== Aryl hydrocarbon receptor (AHR), Homo sapiens [P35869] ==

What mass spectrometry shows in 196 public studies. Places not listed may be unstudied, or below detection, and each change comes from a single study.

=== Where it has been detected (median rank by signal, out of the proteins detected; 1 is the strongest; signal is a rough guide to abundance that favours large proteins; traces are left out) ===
K029A cells	#970 of 6300 (1 study)
urothelial tumoroids	#1100 of 3800 (1 study)
KM12SM cells	#1600 of 6700 (1 study)
KM12L4a cells	#1600 of 5600 (1 study)
Calu-3 cells (Homo sapiens with Severe acute respiratory syndrome coronavirus 2)	#1900 of 7400 (4 studies, 1900 to 4600)
intestinal epithelial cell monolayers	#1700 of 5500 (1 study)
coronary artery smooth muscle cells	#1700 of 4000 (1 study)
NCI-H2030 cells	#2200 of 5600 (2 studies, 1900 to 2500)
dermal microvascular endothelial cells	#2400 of 6500 (1 study)
NUGC cells	#1400 of 2200 (1 study)
NUGC-4 cells	#1400 of 2300 (1 study)
bronchial epithelial cells	#1900 of 3700 (1 study)
patient-derived tumoroids	#2600 of 6600 (1 study)
MKN45 cells	#1600 of 2400 (1 study)
KM12 cells	#2400 of 5500 (2 studies, 1400 to 3300)
endothelial colony forming cells	#3000 of 8300 (1 study)
MKN cells	#1500 of 2200 (1 study)
KM12C cells	#2700 of 6800 (1 study)
urothelial tumor cells	#2000 of 3700 (1 study)
DLD-1 cells	#2800 of 6600 (5 studies, 1800 to 6200)
OE19 cells	#2000 of 3200 (1 study)
MDA-MB-468 cells	#2700 of 6200 (4 studies, 2700 to 3000)
LS180 cells	#3600 of 11000 (1 study)
A375R cells	#2600 of 5600 (1 study)
GAMG cells	#2900 of 7000 (2 studies, 2600 to 3300)
NCI-H1975 cells	#3100 of 7900 (1 study)
BT-549 cells	#2700 of 5900 (2 studies, 2700 to 2800)
melanoma cells	#3100 of 7400 (1 study)
H4 cells	#2600 of 5100 (1 study)
enteroids	#2900 of 6300 (1 study)
HaCaT cells (Homo sapiens with Human alphaherpesvirus 1)	#2800 of 5800 (1 study)
skeletal muscle myotubes	#2100 of 3300 (1 study)
organotypic epidermis	#3000 of 6700 (1 study)
gingival fibroblasts (Homo sapiens with Human alphaherpesvirus 1)	#2700 of 5200 (1 study)
prostate cancer organoids	#3100 of 7100 (1 study)
U937 cells	#3100 of 6800 (2 studies, 2600 to 3600)
renal proximal tubular epithelial cells (Homo sapiens with BK polyomavirus)	#3100 of 6400 (1 study)
Calu-3 cells	#3300 of 7400 (2 studies, 2100 to 4600)
pancreas	#3100 of 6200 (1 study)
VL-17A cells	#3000 of 6100 (1 study)
renal proximal tubular epithelial cells	#3100 of 6400 (1 study)
iPSC-derived endothelial cells	#3200 of 6700 (1 study)
cholangiocytes	#3400 of 7500 (1 study)
U-87 MG cells	#2800 of 4900 (2 studies, 1600 to 4000)
SU.86.86 cells	#3600 of 7900 (1 study)
MDA-MB-231 cells	#3200 of 6400 (14 studies, middle half 2900 to 3800)
liver	#3400 of 7000 (2 studies, 1500 to 5300)
pancreatic tumor	#3600 of 7600 (1 study)
MD55A3 cells	#3700 of 7700 (1 study)
iPSC-derived astrocytes (Homo sapiens with JC polyomavirus)	#3700 of 7600 (1 study)
HBEC3-KT cells	#2900 of 4600 (1 study)
pancreatic cancer cells	#3400 of 6300 (1 study)
jejunal enteroids	#3500 of 6700 (1 study)
A375 cells	#3400 of 6200 (9 studies, middle half 3100 to 3700)
lung	#3600 of 6700 (2 studies, 3200 to 4000)
SUM159PT cells	#3300 of 5600 (5 studies, 2200 to 4900)
HCT-15 cells	#3200 of 5400 (1 study)
KBM-7 cells	#3800 of 7500 (1 study)
foreskin fibroblasts	#3800 of 7200 (1 study)
luminal progenitor cells	#3400 of 5800 (1 study)
CD4+ T cells	#3900 of 7700 (2 studies, 3100 to 4800)
PSN1 cells	#4200 of 8900 (1 study)
synovial fibroblasts	#3500 of 6000 (1 study)
SCaBER cells	#3400 of 5400 (1 study)
Hs 578T cells	#3500 of 5800 (1 study)
urinary bladder	#3200 of 4600 (1 study)
kidney tubular epithelial cells	#4500 of 9200 (1 study)
valve interstitial cells	#4100 of 7600 (1 study)
AsPC-1 cells	#3900 of 6700 (1 study)
HT-29 cells	#4600 of 9100 (3 studies, 3500 to 4600)
T47D cells	#3700 of 5800 (2 studies, 3300 to 4100)
brain microvascular endothelial cells	#3400 of 4900 (1 study)
craniopharyngioma	#3500 of 5300 (1 study)
urothelial cells	#4300 of 7500 (1 study)
HaCaT cells	#4400 of 7700 (2 studies, 2800 to 6000)
midbrain organoids	#4000 of 6300 (1 study)
urothelial cells (Homo sapiens with BK polyomavirus)	#4400 of 7500 (1 study)
SW1463 cells	#4700 of 8600 (1 study)
JJN-3 cells	#4700 of 8400 (1 study)
liver endothelial cells	#4700 of 8400 (1 study)
LM2 cells	#4400 of 7400 (1 study)
HCT116 cells	#4600 of 7900 (6 studies, 3200 to 6400)
HepG2 cells	#4800 of 8400 (4 studies, 4500 to 5900)
A549 cells	#4500 of 7500 (8 studies, middle half 4100 to 5000)
aortic endothelial cells	#4800 of 8600 (1 study)
WM239A cells	#4400 of 7200 (1 study)
HCCLM3 cells	#4000 of 5800 (1 study)
monocyte-derived macrophages	#4000 of 5700 (2 studies)
lymphoma cell lines	#5100 of 9100 (1 study)
SK-MEL-2 cells	#4300 of 6600 (1 study)
hTERT RPE-1 cells	#4700 of 7800 (2 studies, 4200 to 5200)
U1 cells (Homo sapiens with Human immunodeficiency virus 1)	#4300 of 6400 (1 study)
A549 cells (Homo sapiens with Simian adenovirus Y25 with Severe acute respiratory syndrome coronavirus 2)	#4300 of 6400 (1 study)
EBC-1 cells	#4600 of 7100 (1 study)
synovial membrane	#4500 of 7000 (1 study)
SNU-C5 cells	#4800 of 8000 (1 study)
Huh7 cells	#5200 of 9000 (4 studies, 1100 to 5800)
lung endothelial cells	#5000 of 8500 (1 study)
H441 cells	#4700 of 7600 (1 study)
metastatic pancreatic ductal adenocarcinoma tumor	#4600 of 7000 (1 study)
skin organoid epidermis	#4600 of 7100 (1 study)
SNU-423 cells	#4500 of 6600 (1 study)
gastric cancer cell lines	#4800 of 7500 (1 study)
colorectal cancer organoids	#4500 of 6400 (1 study)
MCF7 cells	#5200 of 8600 (3 studies, 3600 to 5300)
brain endothelial cells	#5200 of 8500 (1 study)
SK-MEL-28 cells	#5900 of 11000 (1 study)
HUVEC	#5200 of 8500 (1 study)
HEK293 Flp-In cells	#5200 of 8400 (1 study)
colon organoids	#4700 of 6800 (1 study)
HFFF-TERT fibroblasts (Homo sapiens with Human betaherpesvirus 5)	#5000 of 7800 (1 study)
cardiac endothelial cells	#5400 of 8400 (1 study)
kidney endothelial cells	#5500 of 8500 (1 study)
SNU-C5 cells (Homo sapiens with Escherichia coli)	#5700 of 9100 (1 study)
KYSE-270 cells	#5500 of 8300 (1 study)
mesenchymal stem cells	#5200 of 7500 (1 study)
A431 cells	#5500 of 7900 (1 study)
HT-1080 cells	#5600 of 8200 (1 study)
Flp-In T-REx 293 cells	#5800 of 8300 (1 study)
T-REx-293 cells	#6200 of 8900 (1 study)
HEK293 cells	#6700 of 9800 (2 studies, 6000 to 7500)
D283 Med cells	#6700 of 9600 (1 study)
1321N1 cells	#7200 of 11000 (1 study)

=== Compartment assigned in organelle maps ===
cytosol, including cytoskeleton	HCC827 cells, MCF7 cells
cytosol	HEK293 cells

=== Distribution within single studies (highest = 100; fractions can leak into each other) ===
thyroid cancer cells 100, stomach cancer cell lines 85, esophagus cancer cell lines 69, liver cancer cell lines 68, down to bone cancer cell lines 16
HCC70 cells 100, HCC1954 cells 57, SK-BR-3 cells 46, BT-549 cells 42, down to HCC1569 cells 21
SUM149PT cells 100, MDA-MB-157 cells 88, HCC1143 cells 87, CAL-51 cells 72, down to HCC1419 cells 41
SUM185PE cells 100, MDA-MB-231 cells 60, MDA-MB-468 cells 50, BT-549 cells 46, down to HCC2157 cells 26
foreskin fibroblasts 100, embryoid bodies 18, induced pluripotent stem cells 13
RPMI-7951 cells 100, A375 cells 92, SK-MEL-3 cells 35, SK-MEL-1 cells 29, down to SH-4 cells 23
TALL-104 cells 100, TMD5 cells 72, PEER cells 65, Kasumi-2 cells 59, down to MOLT-4 cells 6
SU.86.86 cells 100, KYSE-270 cells 29
CAL-33 cells 100, SK-N-AS cells 18, HEK293T cells 2
RPE1 cells 100, HCT116 cells 56, HEK293T cells 21, U2OS cells 5
SNU-387 cells 100, Hep3B cells 80, PLC/PRF/5 cells 66, HuH-1 cells 64, down to HLE cells 13
NCI-H2030 cells 100, NCI-H1975 cells 51, A431 cells 13, SK-MEL-2 cells 12, down to MCF7 cells 6
GAMG cells 100, MCF7 cells 5, HepG2 cells 3, RKO cells 3, down to HEK293 cells 1
SNU-387 cells 100, Hep3B cells 81, PLC/PRF/5 cells 66, HuH-1 cells 65, down to HLE cells 13

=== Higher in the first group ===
primary B cells isolated from human peripheral blood and cultured | EBV infection (14 days) vs uninfected | 2-fold (n=3)
primary B cells isolated from human peripheral blood and cultured | EBV infection (28 days) vs uninfected | 2.7-fold (n=3)
human Calu-3 lung adenocarcinoma cells | ancestral SARS-CoV-2 (7 days) vs UV-inactivated ancestral virus | 1.6-fold (n=3)
human CHLA-10 Ewing sarcoma cells with doxycycline-inducible EWSR1-FLI1 shRNA | doxycycline-induced EWSR1-FLI1 knockdown vs untreated | 4.5-fold (n=3)
cultured human cells | FBL knockdown vs scrambled control, 48 h | 1.4-fold (n=3)
cultured human cells | FBL knockdown vs scrambled control, 96 h | 1.3-fold (n=3)
embryoid bodies differentiated from human hi12 iPSCs vs human hi12 induced pluripotent stem cells | embryoid bodies vs iPSCs | 1.4-fold (n=3)
embryoid bodies differentiated from human H9 embryonic stem cells vs human H9 embryonic stem cells | embryoid body differentiation vs undifferentiated stem cells | 2.8-fold (n=3)
microdissected parenchymal regions of pancreas from pancreatic ductal adenocarcinoma patients | neoplastic parenchyma vs histologically healthy acinar parenchyma | 3.5-fold (n=9)
patient-derived GNS166 glioma stem cells cultured as adherent neural stem cell cultures | 5 µM FRB44 vs untreated | 1.7-fold (n=4)
human HEK293 cells | ATP5F1B knockout vs wild type | quantified only in ATP5F1B KO (n=3)
human HMC3 microglial cells | Torin2 (24 h) vs DMSO | 2.2-fold (n=3)
NP-40-soluble fraction of human IMR90 lung fibroblasts | replicative senescent vs proliferative | 8-fold (n=4)
human induced pluripotent stem cells differentiated into keratinocytes in culture | passage 0 vs day 17 of differentiation | 2.4-fold (n=5)
human K029A melanoma cells | chronic BRAF-inhibitor resistant vs parental, both DMSO-treated | 9.3-fold (n=3)
IL-2 expanded human MAIT cells isolated from blood and cultured | stimulation (anti-CD3/CD28, IL-12, IL-18, 18 h) vs IL-2 only | 1.9-fold (n=4)
human MDA-MB-231 breast cancer cells | WEHI-092 (10 µM, 24 h) vs DMSO | 1.6-fold (n=5)
human MDA-MB-231 breast cancer cells | WEHI-092 (10 µM, 24 h) vs DMSO | 2-fold (n=4)
human MDA-MB-231 breast cancer cells | WEHI-092 (24 h) vs DMSO | 1.6-fold (n=5)
human MDA-MB-231 triple-negative breast cancer cells | radioresistant vs parental (radiosensitive) | 3.1-fold (n=3)
human MEG-01 megakaryoblastic cells | wild-type FLI1 overexpression vs empty vector | 2.6-fold (n=4)
pancreatic cells differentiated in vitro from human embryonic stem cell line HUES8 | day 59 duct-like organoids vs day 13 pancreatic progenitors | 5.4-fold (n=3)
human PC3 prostate cancer cells vs human RWPE-1 benign prostate epithelial cells | PC3 prostate cancer cells vs benign RWPE-1 cells, both in MEM | 2.2-fold (n=3)
human ReNcell neural stem cells differentiated into neurons | day 8 vs day 0 of neuronal induction, 2D culture | 1.7-fold (n=2)
human ReNcell neural stem cells differentiated into neurons | day 18 vs day 0 of neuronal induction, 2D culture | 1.7-fold (n=2)
in vitro differentiated human SGBS adipocytes | 10 µM TBBPA vs DMSO (8 days) | 1.6-fold (n=4)
human SKBR3 cells | 10-fold excess cysteine vs complete medium (24 h) | 2-fold (n=3)
in vitro stimulated primary human T cells | chronic vs acute stimulation at day 6 | 4.3-fold (n=3)
human U937 promonocytic cells | prostratin vs untreated | 1.5-fold (n=3)

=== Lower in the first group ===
human 22Rv1 prostate cancer cells vs human RWPE-1 benign prostate epithelial cells | 22Rv1 prostate cancer cells vs benign RWPE-1 cells, both in MEM | quantified only in RWPE-1 MEM (n=3)
human A375 melanoma cells | CR-1-31-B (10 nM, 36 h) vs DMSO | 4-fold (n=4)
human A549 lung epithelial cells | A. baumannii outer membrane vesicles (100 μg/ml, 3 h) vs PBS | 1.6-fold (n=5)
cultured human cells | covalent PIN1 inhibitor CL41 vs DMSO | 1.3-fold (n=2)
human gingival fibroblasts cultured in vitro | HSV-1 infection 36 h vs 0 h | 2-fold (n=3)
human gingival fibroblasts cultured in vitro | HSV-1 infection 48 h vs 0 h | 1.6-fold (n=3)
human gingival fibroblasts cultured in vitro | HSV-1 infection 72 h vs 0 h | 1.6-fold (n=3)
human HCC827 lung adenocarcinoma cells | gefitinib-resistant HCC827/GR vs parental HCC827 | 2.3-fold (n=3)
human HCCLM3 hepatocellular carcinoma cells | TGFB1 (10 ng/mL, 48 h) vs untreated | 1.5-fold (n=3)
human HCT116 colorectal cancer cells | BRG1 knockout after 8 months vs early time point | 3-fold (n=2)
human HCT116 cells with auxin-inducible degron-tagged UPF1 | auxin-induced UPF1 depletion (12 h) vs DMSO | 1.6-fold (n=3)
human HCT116 cells with auxin-inducible degron-tagged UPF1 | auxin-induced UPF1 depletion (15 h) vs DMSO | 1.7-fold (n=5)
human HCT116 cells with auxin-inducible degron-tagged UPF1 | auxin-induced UPF1 depletion (18 h) vs DMSO | 1.9-fold (n=5)
human HCT116 cells with auxin-inducible degron-tagged UPF1 | auxin-induced UPF1 depletion (24 h) vs DMSO | 1.6-fold (n=4)
human HEK293 cells | BI03058451 (1 µM, 24 h) vs DMSO | 1.3-fold (n=3)
human HEK293 cells | cycloheximide (100 µg/ml, 24 h) vs DMSO | 1.3-fold (n=3)
human HFFF-TERT fibroblasts | vaccinia virus 4 h vs 18 h mock | 1.5-fold (n=3)
human HFFF-TERT fibroblasts | vaccinia virus 6 h vs 18 h mock | 1.5-fold (n=3)
human HFFF-TERT fibroblasts | vaccinia virus 8 h vs 18 h mock | 1.7-fold (n=3)
human HFFF-TERT fibroblasts | vaccinia virus 12 h vs 18 h mock | 2.4-fold (n=3)
human HFFF-TERT fibroblasts | vaccinia virus 18 h vs 18 h mock | 2.7-fold (n=3)
human HT-1080 cells | NCGC-6782 (1 µM, 24 h) vs DMSO | 2.4-fold (n=4)
human hTERT-RPE-1 cells synchronised with palbociclib | 10 h (G2) vs 0 h after release from palbociclib arrest | 1.5-fold (n=2)
human hTERT-RPE-1 cells synchronised with palbociclib | 15 h (M/early G1) vs 0 h after release from palbociclib arrest | 1.4-fold (n=2)
proliferative early-passage human IMR90 lung fibroblasts | DMAG-17 (3 days) vs untreated | 2.8-fold (n=3)
human induced pluripotent stem cells 201B7 vs human dermal fibroblasts HDF1388 in culture | iPSC 201B7 vs parental dermal fibroblasts | quantified only in Fibroblasts (n=3)
human jejunal enteroids derived from adult stem cells | basal-out suspension culture vs Matrigel culture, both in differentiation medium for 6 days | 2.8-fold (n=4)
human jejunal enteroids derived from adult stem cells | apical-out suspension culture vs Matrigel culture, both in differentiation medium for 6 days | 4.6-fold (n=4)
human LNCaP prostate cancer cells vs human RWPE-1 benign prostate epithelial cells | LNCaP prostate cancer cells vs benign RWPE-1 cells, both in MEM | quantified only in RWPE-1 MEM (n=3)
human MCF10A cells | TGF-β1 (10 days) vs untreated | 1.8-fold (n=2)
human MCF7 breast cancer cells | STARD7 shRNA knockdown vs control shRNA | 1.6-fold (n=3)
human MDA-MB-231 breast cancer cells | Melbourne Medium vs conventional DMEM, both in 2D culture | 1.6-fold (n=4)
human MDA-MB-231 triple-negative breast cancer cells | TR-57 (150 nM, 48 h) vs DMSO vehicle | 1.9-fold (n=11)
human MM.1S multiple myeloma cells | E14 (1 µM, 18 h) vs DMSO | 1.7-fold (n=4)
human pancreatic ductal adenocarcinoma cells | sotorasib plus JWJ-01-306 vs sotorasib alone (5 days) | 1.6-fold (n=3)
human PC3 cells | compound T (48 h) vs DMSO | 2.8-fold (n=3)
primary human hepatocytes in culture | diclofenac (6 h) vs untreated | 8.1-fold (n=3)
in vitro differentiated human SGBS adipocytes | 10 µM TCBPS vs DMSO (8 days) | 1.5-fold (n=4)
human SNU-C5 colorectal cancer cells | EPEC-0 infection (2 h) vs uninfected | 1.5-fold (n=2)
human SW1222 colorectal cancer cells | hypoxia vs normoxia, both at pH 7.4 | 1.7-fold (n=3)
human SW1222 colorectal cancer cells | hypoxia vs normoxia, both at pH 6.4 | 1.9-fold (n=3)
human SW620 colorectal adenocarcinoma cells vs human SW480 colorectal adenocarcinoma cells | SW620 vs SW480 cells | 1.3-fold (n=3)
human U937 promonocytic cells | DON vs untreated | 1.5-fold (n=3)
human U937 promonocytic cells | DON plus prostratin vs untreated | 1.5-fold (n=3)

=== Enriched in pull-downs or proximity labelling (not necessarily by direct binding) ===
anti-HA pull-downs from human A549 cells expressing HA-tagged viral proteins | HA-SARS-CoV ORF3b pull-down vs control pull-down | 4.3-fold (n=4)
streptavidin pull-downs of APEX2-labelled proteins from human HEK293 cells expressing APEX2-fused constructs | wild-type TTP-APEX2 pull-down vs GFP-APEX2 pull-down | 2.3-fold (n=3)
anti-GFP pull-downs from human HEK293 cells | GFP-NRBP1 pull-down vs wild-type cells (no GFP), untreated | 2.2-fold (n=5, technical repeats)
anti-GFP pull-downs from human HEK293 cells | GFP-NRBP1 pull-down vs wild-type cells (no GFP), both treated with 0.5 M sorbitol for 30 min | 2-fold (n=5, technical repeats)
streptavidin pull-downs from human HEK293T cells transiently expressing BirA* fusion proteins | BirA*-PHF21A pull-down vs BirA*-NLS | quantified only in PHF21A bait (n=3)
streptavidin pull-downs of APEX2-biotinylated proteins from human HEK293T cells | late endosome/lysosome APEX2 (LAMTOR1) vs cytosolic APEX2 (NES) | 5.2-fold (n=3)
streptavidin pull-downs of biotinylated proteins from human HEK293T cells expressing miniTurbo fusions | ZNF746 miniTurbo pull-down (DMSO) vs NLS-miniTurbo control | quantified only in ZNF746 DMSO (n=3)
streptavidin pull-downs of biotinylated proteins from human HEK293 T-REx cells expressing miniTurboID-V5 | PRICKLE2 miniTurboID vs miniTurboID alone | 3.6-fold (n=5)
XO44 probe pull-downs from human MV4-11 cells | 1 µM XO44 probe vs no probe (DMSO only) | quantified only in Probe only (n=2)
GFP-trap pull-downs from human RPE1 WDR34-knockout cells stably expressing GFP-tagged proteins, after DSP cross-linking | GFP-WDR34 wild type pull-down vs GFP alone | 2.3-fold (n=3)
streptavidin pull-downs of biotinylated proteins from human U87-MG cells expressing doxycycline-induced MX2 constructs with TurboID | MX2-TurboID fusion vs TurboID released from MX2 (T2A control), no interferon | 2.9-fold (n=4)
streptavidin pull-downs of biotinylated proteins from human U87-MG cells expressing doxycycline-induced MX2 constructs with TurboID | MX2-TurboID fusion vs TurboID released from MX2 (T2A control), both infected with HSV-1 | 2.7-fold (n=4)

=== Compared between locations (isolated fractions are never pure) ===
Homo sapiens | fibroblasts vs iPSCs | 7.5-fold higher (n=3)
Homo sapiens | HLE cells vs PH5CH hepatocytes | 2.9-fold lower (n=3)
Homo sapiens | ductal organoids vs exocrine tissue | quantified only in Ductal organoids (n=2)
Homo sapiens | fibroblast-like synoviocytes vs mesenchymal stromal cells | 3.1-fold higher (n=5)

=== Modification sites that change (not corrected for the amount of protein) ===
S81 phosphorylation (P35869): human DLD-1 cells | 10% serum (10 min) vs untreated | 2-fold lower (n=4)
T343 and/or S346 and/or T355 phosphorylation (P35869): human U2OS cells | SP600125 (10 µM, 48 h) vs DMSO | 1.4-fold lower (n=3)